# POGLUT2 – Protein O-glucosyltransferase 2, Chlorocebus sabaeus

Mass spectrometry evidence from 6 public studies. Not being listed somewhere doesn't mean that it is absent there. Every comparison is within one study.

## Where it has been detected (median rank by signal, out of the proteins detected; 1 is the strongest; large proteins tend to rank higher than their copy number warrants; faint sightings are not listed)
• Vero E6 cells (Chlorocebus sabaeus with Severe acute respiratory syndrome coronavirus 2): #410 of 4300 (5 studies, 390 to 1300)
• Vero E6 cells: #470 of 5100 (2 studies, 200 to 740)
• COS-7 cells: #880 of 7900 (1 study)

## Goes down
• SARS-CoV-2 infection (24 h) vs mock — Vero E6 African green monkey kidney cells — 1.3x (n=3)